nhr-35 – Nuclear hormone receptor family member nhr-35 in Caenorhabditis elegans

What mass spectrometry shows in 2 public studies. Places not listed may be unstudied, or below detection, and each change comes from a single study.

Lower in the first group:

* vhl-1(ok161) mutant vs wild type — young adult Caenorhabditis elegans worms — 3.4x (n=3)

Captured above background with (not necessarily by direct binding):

* DAF-16::TurboID pull-down vs control line pull-down, wild-type background — streptavidin pull-downs of biotinylated proteins from whole Caenorhabditis elegans animals — quantified only in DAF-16 wild type (n=3)
* DAF-16::TurboID pull-down in daf-2(e1370) vs control line pull-down — streptavidin pull-downs of biotinylated proteins from whole Caenorhabditis elegans animals — quantified only in DAF-16 daf-2 (n=3)